# fabH – Beta-ketoacyl-[acyl-carrier-protein] synthase III in Pseudomonas aeruginosa [Q9HYR2]

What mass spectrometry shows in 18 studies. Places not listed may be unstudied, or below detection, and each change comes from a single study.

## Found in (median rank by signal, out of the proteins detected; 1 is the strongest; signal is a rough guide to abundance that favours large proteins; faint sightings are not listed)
• pellicle biofilm  rank 600 of 1800 (1 study)
• cultured cells  rank 1100 of 2800 (15 studies, middle half 580 to 1500)

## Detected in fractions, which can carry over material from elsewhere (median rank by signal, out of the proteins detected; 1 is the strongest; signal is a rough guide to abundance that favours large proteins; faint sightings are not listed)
• cultured cells, membranes  rank 940 of 3600 (1 study)

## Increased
• Pseudomonas aeruginosa clinical isolate LESB58 grown in cation-adjusted Mueller-Hinton broth; piperacillin (4 h) vs untreated 4 h control: 1.5× (n=4)
• Pseudomonas aeruginosa PA14 liquid cultures; 6 h vs 1 h of growth: 3.8× (n=4)
• Pseudomonas aeruginosa PA14 liquid cultures; 10 h vs 1 h of growth: 3.1× (n=4)

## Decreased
• 24 h biofilms of Pseudomonas aeruginosa clinical isolate (parent strain); chlorhexidine-adapted strain vs parent strain: 6.1× (n=3)
• Pseudomonas aeruginosa cultured in LB medium to early stationary phase; oxaborole-resistant mutant 7 vs wild type: 1.6× (n=4)
• Pseudomonas aeruginosa cultured in LB medium to early stationary phase; oxaborole-resistant mutant 10 vs wild type: 2.5× (n=4)
• Pseudomonas aeruginosa cultured in LB medium to early stationary phase; oxaborole-resistant mutant 11 vs wild type: 2× (n=4)
• Pseudomonas aeruginosa UCBPP-PA14 cells in MOPS minimal medium; nutrient-replete growth vs 48 h nitrogen starvation: 6.4× (n=4)
• Pseudomonas aeruginosa PA14 liquid cultures; 3 h vs 1 h of growth: 1.8× (n=4)